Title: timm-23, Translocase, Inner Mitochondrial Membrane in Caenorhabditis elegans

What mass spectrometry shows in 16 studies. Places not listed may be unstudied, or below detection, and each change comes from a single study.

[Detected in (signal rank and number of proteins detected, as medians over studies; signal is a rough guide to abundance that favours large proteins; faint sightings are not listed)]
young adult	rank 1500 of 5200 (2 studies, 980 to 2000)
gonad	rank 1200 of 2500 (1 study)
whole body	rank 1800 of 5100 (4 studies, 1400 to 2000)
whole animal	rank 1800 of 5000 (3 studies, 1700 to 3000)
intestine	rank 1300 of 2100 (1 study)
whole organism	rank 2100 of 5100 (3 studies, 1800 to 2400)
larva	rank 1700 of 3300 (1 study)

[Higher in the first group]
whole daf-2(e1370) mutant Caenorhabditis elegans larvae | L3 larvae (exiting dauer) vs dauer larvae | quantified only in L3 larva (n=3)

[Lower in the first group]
whole L1 larvae of Caenorhabditis elegans (wild type N2) | UV-B (60 mJ/cm2, 6 h) vs mock treatment | 1.8x (n=5)
whole L1 larvae of Caenorhabditis elegans lin-52(n771) mutants | UV-B (60 mJ/cm2, 6 h) vs mock treatment | 1.8x (n=5)
insoluble protein aggregates from Caenorhabditis elegans | day 6 vs day 0, wild type | 2.9x (n=3)
whole adult C. elegans worms | day 5 vs day 1 of adulthood, wild type | 1.7x (n=4)